Large ribosomal subunit protein mL37 (Mrpl37) in Rattus norvegicus

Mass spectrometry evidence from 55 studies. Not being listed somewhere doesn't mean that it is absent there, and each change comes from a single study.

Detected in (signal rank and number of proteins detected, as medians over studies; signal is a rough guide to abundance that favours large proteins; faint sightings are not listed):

thymus [#250 of 3800 (1 study)]
left ventricle [#1100 of 5400 (1 study)]
right ventricle [#1100 of 5300 (1 study)]
cardiomyocytes [#980 of 3500 (2 studies, 760 to 1200)]
heart ventricle [#900 of 2100 (1 study)]
atrial cardiomyocytes [#1300 of 4400 (1 study)]
heart [#1400 of 4400 (7 studies, 640 to 2000)]
kidney tubules [#1700 of 5900 (1 study)]
glomerulus [#1800 of 6200 (1 study)]
right atrium [#1700 of 5700 (1 study)]
heart left ventricle [#1300 of 3300 (4 studies, 1100 to 1500)]
spleen [#1200 of 2600 (1 study)]
left atrium [#1800 of 5600 (1 study)]
INS-1 cells [#1800 of 5000 (1 study)]
kidney [#1900 of 5100 (5 studies, 1000 to 2200)]
cultured neuronal cells [#2100 of 6300 (1 study)]
INS-1 832/13 cells [#1600 of 3200 (1 study)]
skeletal muscle [#1500 of 2600 (2 studies, 890 to 2200)]
primitive heart tube [#2600 of 7100 (1 study)]
liver [#1900 of 3700 (7 studies, 1100 to 2600)]
R28 cells [#2100 of 4200 (1 study)]
cortical neurons [#2300 of 4700 (1 study)]
neurointermediate lobe of pituitary [#2900 of 7400 (2 studies, 2600 to 3100)]
heart primordium [#2900 of 7200 (1 study)]
bone marrow mesenchymal stromal cells [#3000 of 7300 (1 study)]
NR8383 cells [#2700 of 6000 (1 study)]
INS-1E cells [#3500 of 10000 (1 study)]
testis [#2300 of 4200 (2 studies, 1400 to 3200)]
lung [#2900 of 6400 (2 studies, 1700 to 4100)]
frontal cortex [#2800 of 5800 (2 studies, 2500 to 3000)]
RCS cells [#2100 of 3400 (1 study)]
brain [#2700 of 5500 (2 studies, 1500 to 4000)]
lateral septum [#2400 of 3800 (1 study)]
hippocampus [#3500 of 8500 (2 studies, 3100 to 4000)]
spinal cord [#3000 of 5700 (2 studies, 1800 to 4300)]
medial prefrontal cortex [#2900 of 4500 (1 study)]
submandibular gland [#3000 of 4700 (1 study)]
trigeminal ganglion [#3300 of 4800 (1 study)]

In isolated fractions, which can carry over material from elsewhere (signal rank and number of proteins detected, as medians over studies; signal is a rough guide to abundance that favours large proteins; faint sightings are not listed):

kidney, mitochondria [#110 of 810 (1 study)]
right ventricle, mitochondria [#640 of 2500 (1 study)]
L6 myoblasts, membranes [#1700 of 6200 (1 study)]
liver, microsomes [#1600 of 5400 (1 study)]
INS-1E cells, membranes [#2100 of 9300 (1 study)]

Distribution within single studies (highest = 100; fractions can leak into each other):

left ventricle 100, right ventricle 92, right atrium 43, left atrium 34
heart 100, skeletal muscle 62, kidney 54, liver 49, down to lung 22
kidney 100, skeletal muscle 88, testis 55, lung 28
fractions of INS-1E cells: membranes 100, whole 50, nucleus 41

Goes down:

neonatal rat ventricular myocytes in culture; Tbx18 transduction vs GFP transduction: 1.4× (n=5)

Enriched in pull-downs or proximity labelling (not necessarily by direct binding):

RNA-interactome-capture pull-downs from cultured neonatal rat cardiomyocytes; UV crosslinked vs non-crosslinked, phenylephrine-treated cells: 5.9× (n=2)

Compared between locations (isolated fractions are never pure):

Rattus norvegicus INS-1E cells; membrane fraction vs total lysate: 1.6× higher (n=3)
Rattus norvegicus; kidney vs lung: 2.2× higher (n=8, technical repeats)
heart tissue of rats; left atrium vs left ventricle: 2.7× lower (n=3)
Rattus norvegicus; lung vs kidney: 3.5× lower (n=4)
Rattus norvegicus; skeletal muscle vs liver, both fresh frozen: 4.6× higher (n=4)
heart tissue of rats; right atrium vs right ventricle: 2.2× lower (n=3)
Rattus norvegicus; testis vs kidney: 1.7× lower (n=4)